## PDCD11, Programmed cell death 11 in Chlorocebus sabaeus

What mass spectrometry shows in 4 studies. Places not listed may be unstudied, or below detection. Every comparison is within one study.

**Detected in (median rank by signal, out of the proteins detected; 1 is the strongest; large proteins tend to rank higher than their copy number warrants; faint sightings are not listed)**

• Vero E6 cells (Chlorocebus sabaeus with Severe acute respiratory syndrome coronavirus 2) | #400 of 4400 (3 studies, 350 to 890)
• Vero E6 cells | #450 of 5100 (2 studies, 330 to 560)
• COS-7 cells | #950 of 7900 (1 study)